# BT_3902 (Putative transport-related membrane protein), Bacteroides thetaiotaomicron [Q8A0W9]

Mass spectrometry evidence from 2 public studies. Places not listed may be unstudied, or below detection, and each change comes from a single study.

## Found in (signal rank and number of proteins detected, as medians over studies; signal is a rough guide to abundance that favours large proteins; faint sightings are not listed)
• cultured cells | rank 1300 of 2000 (1 study)

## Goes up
• mucin vs glucose as sole carbon source [Bacteroides thetaiotaomicron VPI-5482 cultures in minimal medium]: 4.6-fold (n=3)
• soy protein vs glucose as sole carbon source [Bacteroides thetaiotaomicron VPI-5482 cultures in minimal medium]: 3.5-fold (n=3)